## MCM4 (DNA replication licensing factor MCM4) in Canis lupus

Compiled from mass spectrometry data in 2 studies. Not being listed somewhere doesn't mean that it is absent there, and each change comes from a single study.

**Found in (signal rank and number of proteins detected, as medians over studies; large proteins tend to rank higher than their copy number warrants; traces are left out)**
  MDCK cells (Canis lupus familiaris with Influenza A virus); rank 520 of 1300 (1 study)
  endothelial colony-forming cells; rank 1300 of 7200 (1 study)
  SI-6 cells (Canis lupus familiaris with Influenza A virus); rank 550 of 1300 (1 study)